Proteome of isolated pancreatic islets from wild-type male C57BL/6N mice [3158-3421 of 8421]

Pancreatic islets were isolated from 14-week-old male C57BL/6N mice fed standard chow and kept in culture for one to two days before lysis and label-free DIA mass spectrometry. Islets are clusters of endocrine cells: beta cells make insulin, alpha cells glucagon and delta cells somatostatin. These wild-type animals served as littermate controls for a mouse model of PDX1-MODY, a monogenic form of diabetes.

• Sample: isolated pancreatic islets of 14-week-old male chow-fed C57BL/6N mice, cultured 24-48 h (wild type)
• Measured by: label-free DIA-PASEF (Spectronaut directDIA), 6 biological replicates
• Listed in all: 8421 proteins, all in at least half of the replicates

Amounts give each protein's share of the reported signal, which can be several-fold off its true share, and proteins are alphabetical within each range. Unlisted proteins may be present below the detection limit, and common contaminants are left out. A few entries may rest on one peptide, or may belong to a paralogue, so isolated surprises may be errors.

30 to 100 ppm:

| Gene | Protein name |
| --- | --- |
| Abca2 | ATP-binding cassette sub-family A member 2 |
| Abca3 | Phospholipid-transporting ATPase ABCA3 |
| Abhd15 | Protein ABHD15 |
| Actr10 | Actin-related protein 10 |
| Acy1 | Aminoacylase-1 |
| Ada | Adenosine deaminase |
| Adam9 | Disintegrin and metalloproteinase domain-containing protein 9 |
| Agap3 | Arf-GAP with GTPase, ANK repeat and PH domain-containing protein 3 |
| Agpat3 | 1-acyl-sn-glycerol-3-phosphate acyltransferase gamma |
| Agt | Angiotensinogen |
| Amt | Aminomethyltransferase, mitochondrial |
| Ankh | Mineralization regulator ANKH |
| Ap1s1 | AP-1 complex subunit sigma-1A |
| Aph1a | Gamma-secretase subunit APH-1A |
| Apip | Methylthioribulose-1-phosphate dehydratase |
| Arhgef10 | Rho guanine nucleotide exchange factor 10 |
| Arhgef2 | Rho guanine nucleotide exchange factor 2 |
| Arl6 | ADP-ribosylation factor-like protein 6 |
| Arl8b | ADP-ribosylation factor-like protein 8B |
| Arsa | Arylsulfatase A |
| Atl1 | Atlastin-1 |
| Atm | Serine-protein kinase ATM |
| Atp2c1 | Calcium-transporting ATPase type 2C member 1 |
| B1ARW8 | Uncharacterized protein C1orf122 homolog |
| B3gat3 | Galactosylgalactosylxylosylprotein 3-beta-glucuronosyltransferase 3 |
| Babam2 | BRISC and BRCA1-A complex member 2 |
| Bag3 | BAG family molecular chaperone regulator 3 |
| Bcr | Breakpoint cluster region protein |
| Borcs5 | BLOC-1-related complex subunit 5 |
| Braf | Serine/threonine-protein kinase B-raf |
| Brcc3 | Lys-63-specific deubiquitinase BRCC36 |
| Bscl2 | Seipin |
| C5 | Complement C5 |
| Cand2 | Cullin-associated NEDD8-dissociated protein 2 |
| Cavin1 | Caveolae-associated protein 1 |
| Ccdc124 | Coiled-coil domain-containing protein 124 |
| Ccdc167 | Coiled-coil domain-containing protein 167 |
| Ccdc9 | Coiled-coil domain-containing protein 9 |
| Ccdc91 | Coiled-coil domain-containing protein 91 |
| Ccs | Copper chaperone for superoxide dismutase |
| Chd4 | Chromodomain-helicase-DNA-binding protein 4 |
| Commd10 | COMM domain-containing protein 10 |
| Commd8 | COMM domain-containing protein 8 |
| Coq3 | Ubiquinone biosynthesis O-methyltransferase, mitochondrial |
| Coq8b | Atypical kinase COQ8B, mitochondrial |
| Coro2a | Coronin-2A |
| Cpsf3 | Cleavage and polyadenylation specificity factor subunit 3 |
| Ctss | Cathepsin S |
| Cul2 | Cullin-2 |
| Cyfip2 | Cytoplasmic FMR1-interacting protein 2 |
| D3Ertd751e | UPF0462 protein C4orf33 homolog |
| Deptor | DEP domain-containing mTOR-interacting protein |
| Desi1 | Desumoylating isopeptidase 1 |
| Dhx33 | ATP-dependent RNA helicase DHX33 |
| Dipk2a | Divergent protein kinase domain 2A |
| Dnajc6 | Auxilin |
| Dock11 | Dedicator of cytokinesis protein 11 |
| Dsc2 | Desmocollin-2 |
| Dync1li2 | Cytoplasmic dynein 1 light intermediate chain 2 |
| Eef1akmt2 | EEF1A lysine methyltransferase 2 |
| Ehbp1 | EH domain-binding protein 1 |
| Ehd2 | EH domain-containing protein 2 |
| Eif2b5 | Translation initiation factor eIF2B subunit epsilon |
| Eif4ebp1 | Eukaryotic translation initiation factor 4E-binding protein 1 |
| Eml4 | Echinoderm microtubule-associated protein-like 4 |
| Eny2 | Transcription and mRNA export factor ENY2 |
| Exoc1 | Exocyst complex component 1 |
| Exosc4 | Exosome complex component RRP41 |
| Fam120c | Constitutive coactivator of PPAR-gamma-like protein 2 |
| Fam171a2 | Protein FAM171A2 |
| Fam3a | Protein FAM3A |
| Fam50a | Protein FAM50A |
| Fhl1 | Four and a half LIM domains protein 1 |
| Filip1 | Filamin-A-interacting protein 1 |
| Fkbp15 | FK506-binding protein 15 |
| Frzb | Secreted frizzled-related protein 3 |
| Fyco1 | FYVE and coiled-coil domain-containing protein 1 |
| Galnt12 | Polypeptide N-acetylgalactosaminyltransferase 12 |
| Gcc1 | GRIP and coiled-coil domain-containing protein 1 |
| Gcsh | Glycine cleavage system H protein, mitochondrial |
| Glmp | Glycosylated lysosomal membrane protein |
| Gna15 | Guanine nucleotide-binding protein subunit alpha-15 |
| Gnai1 | Guanine nucleotide-binding protein G(i) subunit alpha-1 |
| Golga1 | Golgin subfamily A member 1 |
| Golga2 | Golgin subfamily A member 2 |
| Gpr158 | Metabotropic glycine receptor |
| Gprasp1 | G-protein coupled receptor-associated sorting protein 1 |
| Grwd1 | Glutamate-rich WD repeat-containing protein 1 |
| Gtf2f2 | General transcription factor IIF subunit 2 |
| Gtf3c4 | General transcription factor 3C polypeptide 4 |
| Hectd3 | E3 ubiquitin-protein ligase HECTD3 |
| Hmbs | Porphobilinogen deaminase |
| Ifit1 | Antiviral innate immune response effector IFIT1 |
| Inhca | Inhibitor of carbonic anhydrase |
| Insc | Protein inscuteable homolog |
| Ipo4 | Importin-4 |
| Ipo9 | Importin-9 |
| Irgq | Immunity-related GTPase family Q protein |
| Isoc2a | Isochorismatase domain-containing protein 2A |
| Jmjd8 | JmjC domain-containing protein 8 |
| Kiaa0513 | Uncharacterized protein KIAA0513 |
| Kif3a | Kinesin-like protein KIF3A |
| Klc1 | Kinesin light chain 1 |
| Klhl22 | Kelch-like protein 22 |
| Lamb2 | Laminin subunit beta-2 |
| Las1l | Ribosomal biogenesis protein LAS1L |
| Lcp1 | Plastin-2 |
| Ldhb | L-lactate dehydrogenase B chain |
| Ldhd | Probable D-lactate dehydrogenase, mitochondrial |
| Lin7c | Protein lin-7 homolog C |
| Lpin1 | Phosphatidate phosphatase LPIN1 |
| Lsm12 | Protein LSM12 |
| Lsm14a | Protein LSM14 homolog A |
| Lyset | Lysosomal enzyme trafficking factor |
| Man2c1 | Alpha-mannosidase 2C1 |
| Map1lc3b | Microtubule-associated protein 1 light chain 3 beta |
| Map2k4 | Dual specificity mitogen-activated protein kinase kinase 4 |
| Map2k7 | Dual specificity mitogen-activated protein kinase kinase 7 |
| Map3k4 | Mitogen-activated protein kinase kinase kinase 4 |
| Mapk14 | Mitogen-activated protein kinase 14 |
| Mapk9 | Mitogen-activated protein kinase 9 |
| Mcee | Methylmalonyl-CoA epimerase, mitochondrial |
| Mgst3 | Glutathione S-transferase 3, mitochondrial |
| Mid1 | E3 ubiquitin-protein ligase Midline-1 |
| Mlxipl | Carbohydrate-responsive element-binding protein |
| Mocs2 | Molybdopterin synthase sulfur carrier subunit |
| Mpdu1 | Mannose-P-dolichol utilization defect 1 protein |
| Mpp1 | 55 kDa erythrocyte membrane protein |
| Mpp7 | MAGUK p55 subfamily member 7 |
| Mrpl14 | Large ribosomal subunit protein uL14m |
| Mrpl44 | Large ribosomal subunit protein mL44 |
| Mrpl55 | Large ribosomal subunit protein mL55 |
| Mrps14 | Small ribosomal subunit protein uS14m |
| Mrps28 | Small ribosomal subunit protein bS1m |
| Mrto4 | mRNA turnover protein 4 homolog |
| Mtres1 | Mitochondrial transcription rescue factor 1 |
| Mtss1 | Protein MTSS 1 |
| Mtx2 | Metaxin-2 |
| Nars2 | Asparaginyl-tRNA synthetase |
| Nasp | Nuclear autoantigenic sperm protein |
| Nat10 | RNA cytidine acetyltransferase |
| Nf1 | Neurofibromin |
| Nol7 | U3 small nucleolar RNA-associated protein NOL7 |
| Nrbp1 | Nuclear receptor-binding protein |
| Nsdhl | Sterol-4-alpha-carboxylate 3-dehydrogenase, decarboxylating |
| Nudt8 | Mitochondrial coenzyme A diphosphatase NUDT8 |
| Nup43 | Nucleoporin Nup43 |
| Nvl | Nuclear valosin-containing protein-like |
| P4ha1 | Prolyl 4-hydroxylase subunit alpha-1 |
| Pacsin1 | Protein kinase C and casein kinase substrate in neurons protein 1 |
| Pcna | Proliferating cell nuclear antigen |
| Pde12 | 2',5'-phosphodiesterase 12 |
| Pde5a | cGMP-specific 3',5'-cyclic phosphodiesterase |
| Pef1 | Peflin |
| Pelp1 | Proline-, glutamic acid- and leucine-rich protein 1 |
| Pepd | Xaa-Pro dipeptidase |
| Pgghg | Protein-glucosylgalactosylhydroxylysine glucosidase |
| Pias2 | E3 SUMO-protein ligase PIAS2 |
| Pikfyve | 1-phosphatidylinositol 3-phosphate 5-kinase |
| Pithd1 | PITH domain-containing protein 1 |
| Pitpnm1 | Membrane-associated phosphatidylinositol transfer protein 1 |
| Pkp3 | Plakophilin-3 |
| Plod1 | Procollagen-lysine,2-oxoglutarate 5-dioxygenase 1 |
| Plscr3 | Phospholipid scramblase 3 |
| Pnkp | Bifunctional polynucleotide phosphatase/kinase |
| Pofut1 | GDP-fucose protein O-fucosyltransferase 1 |
| Polr2l | DNA-directed RNA polymerases I, II, and III subunit RPABC5 |
| Ppfia2 | Liprin-alpha-2 |
| Ppip5k2 | Inositol hexakisphosphate and diphosphoinositol-pentakisphosphate kinase 2 |
| Ppp2r1b | Serine/threonine-protein phosphatase 2A 65 kDa regulatory subunit A beta isoform |
| Ppwd1 | Peptidylprolyl isomerase domain and WD repeat-containing protein 1 |
| Pramel7 | Preferentially expressed antigen in melanoma-like protein 7 |
| Prom1 | Prominin-1 |
| Ptcd3 | Small ribosomal subunit protein mS39 |
| Pus7 | Pseudouridylate synthase 7 homolog |
| Pycard | Apoptosis-associated speck-like protein containing a CARD |
| Pycr3 | Pyrroline-5-carboxylate reductase 3 |
| Q9CYI0 | Protein Njmu-R1 |
| Rab28 | Ras-related protein Rab-28 |
| Rab34 | Ras-related protein Rab-34 |
| Rab8a | Ras-related protein Rab-8A |
| Rabgap1 | Rab GTPase-activating protein 1 |
| Rabgef1 | Rab5 GDP/GTP exchange factor |
| Rabggta | Geranylgeranyl transferase type-2 subunit alpha |
| Rad23a | UV excision repair protein RAD23 homolog A |
| Relch | RAB11-binding protein RELCH |
| Rnf141 | RING finger protein 141 |
| Rnf167 | E3 ubiquitin-protein ligase RNF167 |
| Rnf170 | E3 ubiquitin-protein ligase RNF170 |
| Rnf31 | E3 ubiquitin-protein ligase RNF31 |
| Rprd2 | Regulation of nuclear pre-mRNA domain-containing protein 2 |
| Rsrc1 | Serine/Arginine-related protein 53 |
| Sacs | Sacsin |
| Sccpdh | Saccharopine dehydrogenase-like oxidoreductase |
| Scrn2 | Secernin-2 |
| Sfr1 | Swi5-dependent recombination DNA repair protein 1 homolog |
| Siae | Sialate O-acetylesterase |
| Sirpa | Tyrosine-protein phosphatase non-receptor type substrate 1 |
| Slain2 | SLAIN motif-containing protein 2 |
| Slc12a9 | Solute carrier family 12 member 9 |
| Slc25a35 | Solute carrier family 25 member 35 |
| Slc25a42 | Mitochondrial coenzyme A transporter SLC25A42 |
| Slc27a4 | Long-chain fatty acid transport protein 4 |
| Slc2a13 | Proton myo-inositol cotransporter |
| Slc35c1 | GDP-fucose transporter 1 |
| Slc35e1 | Solute carrier family 35 member E1 |
| Slc6a17 | Sodium-dependent neutral amino acid transporter SLC6A17 |
| Smpd4 | Sphingomyelin phosphodiesterase 4 |
| Smu1 | WD40 repeat-containing protein SMU1 |
| Sorbs1 | Sorbin and SH3 domain-containing protein 1 |
| Spg21 | Maspardin |
| Spryd4 | SPRY domain-containing protein 4 |
| Sra1 | Steroid receptor RNA activator 1 |
| Srsf4 | Serine/arginine-rich splicing factor 4 |
| Stx1a | Syntaxin-1A |
| Sumo3 | Small ubiquitin-related modifier 3 |
| Swi5 | DNA repair protein SWI5 homolog |
| Sympk | Symplekin |
| Syngr2 | Synaptogyrin-2 |
| Syngr3 | Synaptogyrin-3 |
| Tacc2 | Transforming acidic coiled-coil-containing protein 2 |
| Taco1 | Translational activator of cytochrome c oxidase 1 |
| Tap2 | Antigen peptide transporter 2 |
| Tax1bp1 | Tax1-binding protein 1 homolog |
| Tbcel | Tubulin-specific chaperone cofactor E-like protein |
| Tcp11l1 | T-complex protein 11-like protein 1 |
| Tiam1 | Rho guanine nucleotide exchange factor TIAM1 |
| Timm29 | Mitochondrial import inner membrane translocase subunit Tim29 |
| Tmem167b | Protein kish-B |
| Tmem192 | Transmembrane protein 192 |
| Tmem245 | Transmembrane protein 245 |
| Tmem30b | Cell cycle control protein 50B |
| Tmf1 | TATA element modulatory factor |
| Tmt1b | Thiol S-methyltransferase TMT1B |
| Tnfaip8 | Tumor necrosis factor alpha-induced protein 8 |
| Tomm40l | Mitochondrial import receptor subunit TOM40B |
| Tomm5 | Mitochondrial import receptor subunit TOM5 homolog |
| Tor1a | Torsin-1A |
| Tp53rkb | EKC/KEOPS complex subunit Tp53rkb |
| Tpsg1 | Tryptase gamma |
| Tradd | Tumor necrosis factor receptor type 1-associated DEATH domain protein |
| Trp53i11 | Tumor protein p53-inducible protein 11 |
| Tsc2 | Tuberin |
| Ttf2 | Transcription termination factor 2 |
| Txndc15 | Thioredoxin domain-containing protein 15 |
| Ube2b | Ubiquitin-conjugating enzyme E2 B |
| Ube2d1 | Ubiquitin-conjugating enzyme E2 D1 |
| Ube2d2 | Ubiquitin-conjugating enzyme E2 D2 |
| Ube2r2 | Ubiquitin-conjugating enzyme E2 R2 |
| Ubxn6 | UBX domain-containing protein 6 |
| Uckl1 | Uridine-cytidine kinase-like 1 |
| Uqcc1 | Ubiquinol-cytochrome c reductase complex assembly factor 1 |
| Usp4 | Ubiquitin carboxyl-terminal hydrolase 4 |
| Vps39 | Vam6/Vps39-like protein |
| Vsnl1 | Visinin-like protein 1 |
| Wbp11 | WW domain-binding protein 11 |
| Wdr43 | WD repeat-containing protein 43 |
| Wdr44 | WD repeat-containing protein 44 |
| Xpot | Exportin-T |
| Yars2 | Tyrosine--tRNA ligase, mitochondrial |
| Yrdc | Threonylcarbamoyl-AMP synthase |
| Ythdf2 | YTH domain-containing family protein 2 |
| Zbtb20 | Zinc finger and BTB domain-containing protein 20 |
| Znf48 | Zinc finger protein 48 |